# Polr2I (DNA-directed RNA polymerase II subunit RPB9) in Drosophila melanogaster

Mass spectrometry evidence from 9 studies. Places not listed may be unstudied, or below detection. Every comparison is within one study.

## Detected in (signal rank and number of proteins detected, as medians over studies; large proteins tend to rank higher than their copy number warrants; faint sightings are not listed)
  preblastoderm embryo extract; rank 1600 of 2500 (1 study)
  S2R+ cells; rank 2700 of 4200 (1 study)
  head; rank 3000 of 4600 (2 studies, 2400 to 3600)

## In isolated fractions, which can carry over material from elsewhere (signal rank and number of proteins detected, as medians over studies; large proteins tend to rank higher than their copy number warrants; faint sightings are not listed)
  embryo, nuclear matrix; rank 360 of 1300 (1 study)
  embryo, nucleus; rank 730 of 3600 (1 study)
  Kc167 cells, nucleus; rank 890 of 3600 (1 study)

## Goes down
  Lsp2 knockdown vs control [Drosophila melanogaster prepupae]: 2x (n=6)

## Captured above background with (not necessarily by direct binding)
  anti-RPII215 IP from UV-irradiated cells vs control IgG IP [immunoprecipitates from Drosophila melanogaster S2 cells]: 54x (n=6)